== Proteome changes in human U251 glioblastoma cells after 10 µM ALGERNON ==

ALGERNON inhibits the kinase DYRK1A. DYRK1A phosphorylates CDC23, a subunit of the anaphase-promoting complex, which targets mitotic proteins such as cyclin B for degradation. U251 glioblastoma cells were treated with 10 µM ALGERNON for 72 h and compared with untreated cells by label-free whole-cell proteomics.

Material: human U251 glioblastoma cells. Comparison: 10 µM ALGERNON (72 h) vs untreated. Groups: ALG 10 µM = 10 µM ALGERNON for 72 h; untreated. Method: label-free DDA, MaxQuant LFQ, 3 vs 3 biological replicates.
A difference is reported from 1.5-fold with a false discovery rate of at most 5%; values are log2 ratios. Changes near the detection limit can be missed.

Of 5226 proteins tested, 105 were higher and 86 lower in “ALG 10 µM” than in “untreated”.

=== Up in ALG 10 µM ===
gene	protein	log2 fold change	same direction in
COBLL1	Cordon-bleu protein-like 1	+2.2	3/3
FANCD2	Fanconi anemia group D2 protein	+2.0	3/3
CIT	Citron Rho-interacting kinase	+1.8	3/3
CCNB1	G2/mitotic-specific cyclin-B1	+1.6	3/3
CLK3	Dual specificity protein kinase CLK3	+1.4	3/3
BCAR3	Breast cancer anti-estrogen resistance protein 3	+1.4	3/3
CCNB2	G2/mitotic-specific cyclin-B2	+1.4	3/3
CENPF	Centromere protein F	+1.4	3/3
TMEM97	Sigma intracellular receptor 2	+1.4	3/3
CCNA2	Cyclin-A2	+1.4	3/3
DLGAP5	Disks large-associated protein 5	+1.3	3/3
DIAPH3	Protein diaphanous homolog 3	+1.3	3/3
SERPINE1	Plasminogen activator inhibitor 1	+1.3	3/3
AURKA	Aurora kinase A	+1.3	3/3
LDLR	Low-density lipoprotein receptor	+1.3	3/3
TK1	Thymidine kinase, cytosolic	+1.3	3/3
LRATD2	Protein LRATD2	+1.2	3/3
INCENP	Inner centromere protein	+1.2	3/3
KIF11	Kinesin-like protein KIF11	+1.2	3/3
TACC3	Transforming acidic coiled-coil-containing protein 3	+1.1	3/3
SPAG5	Sperm-associated antigen 5	+1.1	3/3
IRS2	Insulin receptor substrate 2	+1.1	3/3
CDC20	Cell division cycle protein 20 homolog	+1.1	3/3
MDN1	Midasin	+1.1	3/3
COL7A1	Collagen alpha-1(VII) chain	+1.1	3/3
PRC1	Protein regulator of cytokinesis 1	+1.1	3/3
ANLN	Anillin	+1.1	3/3
CKB	Creatine kinase B-type	+1.0	3/3
NCAPG2	Condensin-2 complex subunit G2	+1.0	3/3
LRP8	Low-density lipoprotein receptor-related protein 8	+1.0	3/3
CD274	Programmed cell death 1 ligand 1	+1.0	3/3
TOP2A	DNA topoisomerase 2-alpha	+1.0	3/3
KIF2C	Kinesin-like protein KIF2C	+1.0	3/3
UBE2S	Ubiquitin-conjugating enzyme E2 S	+1.0	3/3
HMMR	Hyaluronan mediated motility receptor	+1.0	3/3
LOXL2	Lysyl oxidase homolog 2	+0.9	3/3
TEX264	Testis-expressed protein 264	+0.9	3/3
SZRD1	SUZ RNA-binding domain-containing	+0.9	3/3
RRM1	Ribonucleoside-diphosphate reductase large subunit	+0.9	3/3
DDB2	DNA damage-binding protein 2	+0.9	3/3
PDLIM5	PDZ and LIM domain protein 5	+0.9	3/3
NUSAP1	Nucleolar and spindle-associated protein 1	+0.9	3/3
ST3GAL4	CMP-N-acetylneuraminate-beta-galactosamide-alpha-2,3-sialyltransferase 4	+0.9	3/3
EFEMP1	EGF-containing fibulin-like extracellular matrix protein 1	+0.9	3/3
LCP1	Plastin-2	+0.8	3/3
TPX2	Targeting protein for Xklp2	+0.8	3/3
FANCI	Fanconi anemia group I protein	+0.8	3/3
CENPP	Centromere protein P	+0.8	3/3
KIF4A	Chromosome-associated kinesin KIF4A	+0.8	3/3
EFNB2	Ephrin-B2	+0.8	3/3
MYADM	Myeloid-associated differentiation marker	+0.8	3/3
CDCA8	Borealin	+0.8	3/3
MICA	MHC class I polypeptide-related sequence A	+0.8	3/3
MKI67	Proliferation marker protein Ki-67	+0.8	3/3
DHX33	ATP-dependent RNA helicase DHX33	+0.8	3/3
BUB1B	Mitotic checkpoint serine/threonine-protein kinase BUB1 beta	+0.8	3/3
TTK	Dual specificity protein kinase TTK	+0.8	3/3
ATAD2	ATPase family AAA domain-containing protein 2	+0.8	3/3
CMSS1	Protein CMSS1	+0.8	3/3
HEATR6	HEAT repeat-containing protein 6	+0.8	3/3
AURKB	Aurora kinase B	+0.8	3/3
ACTC1/ACTA1	Actin, alpha cardiac muscle 1	+0.8	3/3
CRYAB	Alpha-crystallin B chain	+0.8	3/3
PPIF	Peptidyl-prolyl cis-trans isomerase F, mitochondrial	+0.8	3/3
NCAPH2	Condensin-2 complex subunit H2	+0.7	3/3
GINS1	DNA replication complex GINS protein PSF1	+0.7	3/3
TTF2	Transcription termination factor 2	+0.7	3/3
DCTPP1	dCTP pyrophosphatase 1	+0.7	3/3
F3	Tissue factor	+0.7	3/3
GINS4	DNA replication complex GINS protein SLD5	+0.7	3/3
HRAS	GTPase HRas	+0.7	3/3
UBE2C	Ubiquitin-conjugating enzyme E2 C	+0.7	3/3
PBK	Lymphokine-activated killer T-cell-originated protein kinase	+0.7	3/3
ATP6V0A2	V-type proton ATPase 116 kDa subunit a 2	+0.7	3/3
NFKB2	Nuclear factor NF-kappa-B p100 subunit	+0.7	3/3
TYMS	Thymidylate synthase	+0.7	3/3
NTM	Neurotrimin	+0.7	3/3
PFKFB4	6-phosphofructo-2-kinase/fructose-2,6-bisphosphatase 4	+0.7	3/3
ECT2	Protein ECT2	+0.7	3/3
TGFB1I1	Transforming growth factor beta-1-induced transcript 1 protein	+0.7	3/3
MRPS18B	Small ribosomal subunit protein mS40	+0.7	3/3
NHERF2	Na(+)/H(+) exchange regulatory cofactor NHE-RF2	+0.7	3/3
RBM8A	RNA-binding protein 8A	+0.7	3/3
IFRD2	Interferon-related developmental regulator 2	+0.7	3/3
RNF123	E3 ubiquitin-protein ligase RNF123	+0.7	3/3
KPNA2	Importin subunit alpha-1	+0.7	3/3
TST	Thiosulfate sulfurtransferase	+0.7	3/3
CHEK1	Serine/threonine-protein kinase Chk1	+0.6	3/3
SORBS3	Vinexin	+0.6	3/3
HDAC2	Histone deacetylase 2	+0.6	3/3
GINS3	DNA replication complex GINS protein PSF3	+0.6	3/3
SLC7A1	High affinity cationic amino acid transporter 1	+0.6	3/3
RDH10	Retinol dehydrogenase 10	+0.6	3/3
PLK1	Serine/threonine-protein kinase PLK1	+0.6	3/3
CHST3	Carbohydrate sulfotransferase 3	+0.6	3/3
CHTF18	Chromosome transmission fidelity protein 18 homolog	+0.6	3/3
SHCBP1	SHC SH2 domain-binding protein 1	+0.6	3/3
AIF1L	Allograft inflammatory factor 1-like	+0.6	3/3
SLFN11	Schlafen family member 11	+0.6	3/3
ZNF598	E3 ubiquitin-protein ligase ZNF598	+0.6	3/3
POLR1E	DNA-directed RNA polymerase I subunit RPA49	+0.6	3/3
CAV1	Caveolin-1	+0.6	3/3
CRIM1	Cysteine-rich motor neuron 1 protein	+0.6	3/3
CCM2	Cerebral cavernous malformations 2 protein	+0.6	3/3
CD70	CD70 antigen	+0.6	3/3

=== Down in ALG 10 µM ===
gene	name	log2 fold change	same direction in
PDGFRA	Platelet-derived growth factor receptor alpha	-2.1	3/3
ABI3BP	Target of Nesh-SH3	-1.8	3/3
HMOX1	Heme oxygenase 1	-1.2	3/3
CRBN	Protein cereblon	-1.2	2/2
PBXIP1	Pre-B-cell leukemia transcription factor-interacting protein 1	-1.1	3/3
PLXNB3	Plexin-B3	-1.1	3/3
ACY1	Aminoacylase-1	-1.1	3/3
H1-0	Histone H1.0	-1.1	3/3
EFHD1	EF-hand domain-containing protein D1	-1.0	3/3
COL14A1	Collagen alpha-1(XIV) chain	-1.0	3/3
FUCA2	Plasma alpha-L-fucosidase	-1.0	3/3
FTL	Ferritin light chain	-1.0	3/3
SQSTM1	Sequestosome-1	-1.0	3/3
GLRX	Glutaredoxin-1	-1.0	3/3
SLC5A3	Sodium/myo-inositol cotransporter	-1.0	3/3
RANBP6	Ran-binding protein 6	-1.0	3/3
SYNPO	Synaptopodin	-1.0	3/3
PARP9	Protein mono-ADP-ribosyltransferase PARP9	-1.0	3/3
CFDP1	Craniofacial development protein 1	-1.0	2/2
ADI1	Acireductone dioxygenase	-0.9	3/3
DCLK1	Serine/threonine-protein kinase DCLK1	-0.9	3/3
PSMB10	Proteasome subunit beta type-10	-0.9	2/2
ABCD1	ATP-binding cassette sub-family D member 1	-0.9	3/3
SMPD1	Sphingomyelin phosphodiesterase	-0.9	3/3
PDZRN3	E3 ubiquitin-protein ligase PDZRN3	-0.9	3/3
MAP1A	Microtubule-associated protein 1A	-0.9	3/3
HSPB8	Heat shock protein beta-8	-0.9	3/3
APOL2	Apolipoprotein L2	-0.9	3/3
MCC	Colorectal mutant cancer protein	-0.9	3/3
IFIT1	Antiviral innate immune response effector IFIT1	-0.9	3/3
ABCC3	ATP-binding cassette sub-family C member 3	-0.9	3/3
UBA7	Ubiquitin-like modifier-activating enzyme 7	-0.8	3/3
L3HYPDH	Trans-3-hydroxy-L-proline dehydratase	-0.8	3/3
GFAP	Glial fibrillary acidic protein	-0.8	3/3
IFITM3	Interferon-induced transmembrane protein 3	-0.8	3/3
TPM2	Tropomyosin beta chain	-0.8	3/3
SAMD9	Sterile alpha motif domain-containing protein 9	-0.8	3/3
NQO1	NAD(P)H dehydrogenase [quinone] 1	-0.8	3/3
PDCD4	Programmed cell death protein 4	-0.8	2/2
GPNMB	Transmembrane glycoprotein NMB	-0.8	2/2
LONP2	Lon protease homolog 2, peroxisomal	-0.8	3/3
PLCD3	1-phosphatidylinositol 4,5-bisphosphate phosphodiesterase delta-3	-0.8	3/3
PARP14	Protein mono-ADP-ribosyltransferase PARP14	-0.7	3/3
ULBP2/RAET1G/RAET1L	UL16-binding protein 2	-0.7	3/3
CAPN5	Calpain-5	-0.7	3/3
GBP5	Guanylate-binding protein 5	-0.7	3/3
NOVA2	RNA-binding protein Nova-2	-0.7	3/3
GLUL	Glutamine synthetase	-0.7	3/3
GSPT2	Eukaryotic peptide chain release factor GTP-binding subunit ERF3B	-0.7	2/2
LGALS3	Galectin-3	-0.7	3/3
PGM2L1	Glucose 1,6-bisphosphate synthase	-0.7	3/3
PNPLA8	Calcium-independent phospholipase A2-gamma	-0.7	3/3
STX4	Syntaxin-4	-0.7	3/3
MT1X/MT1G/MT2A/…	Metallothionein-1X	-0.7	3/3
SLC2A3/SLC2A14	Solute carrier family 2, facilitated glucose transporter member 3	-0.7	3/3
DAB2	Disabled homolog 2	-0.7	3/3
BCAM	Basal cell adhesion molecule	-0.7	3/3
FZD6	Frizzled-6	-0.7	3/3
STAT2	Signal transducer and activator of transcription 2	-0.7	3/3
TMT1A	Thiol S-methyltransferase TMT1A	-0.7	3/3
SNX12	Sorting nexin-12	-0.7	3/3
RBM3	RNA-binding protein 3	-0.7	3/3
AGRN	Agrin	-0.7	3/3
RNF213	E3 ubiquitin-protein ligase RNF213	-0.7	3/3
PROCR	Endothelial protein C receptor	-0.7	3/3
PLOD2	Procollagen-lysine,2-oxoglutarate 5-dioxygenase 2	-0.7	3/3
KIAA1217	Sickle tail protein homolog	-0.7	3/3
GRN	Progranulin	-0.6	3/3
RNASET2	Ribonuclease T2	-0.6	3/3
PRUNE2	Protein prune homolog 2	-0.6	3/3
DTX3L	E3 ubiquitin-protein ligase DTX3L	-0.6	3/3
PLD3	5'-3' exonuclease PLD3	-0.6	3/3
EIF4A2	Eukaryotic initiation factor 4A-II	-0.6	3/3
NMT2	Glycylpeptide N-tetradecanoyltransferase 2	-0.6	3/3
GSTM2	Glutathione S-transferase Mu 2	-0.6	3/3
NFASC	Neurofascin	-0.6	3/3
TPMT	Thiopurine S-methyltransferase	-0.6	3/3
MTMR10	Myotubularin-related protein 10	-0.6	3/3
MOXD1	DBH-like monooxygenase protein 1	-0.6	3/3
EPB41	Protein 4.1	-0.6	3/3
CARS2	Probable cysteine--tRNA ligase, mitochondrial	-0.6	3/3
NEU1	Sialidase-1	-0.6	3/3
WDR13	WD repeat-containing protein 13	-0.6	3/3
RAB13	Ras-related protein Rab-13	-0.6	3/3
LRRC1	Leucine-rich repeat-containing protein 1	-0.6	3/3
LACTB	Serine beta-lactamase-like protein LACTB, mitochondrial	-0.6	3/3

Cyclins B1, B2 and A2 rise, as do Aurora kinase A, CDC20 and other mitotic proteins (KIF11, TACC3, PRC1, ANLN), many of them substrates of the anaphase-promoting complex. A shift in the share of cells in mitosis could also raise these proteins. PDGFRA falls most strongly, along with several interferon-related proteins (STAT2, PARP9, PSMB10, APOL2).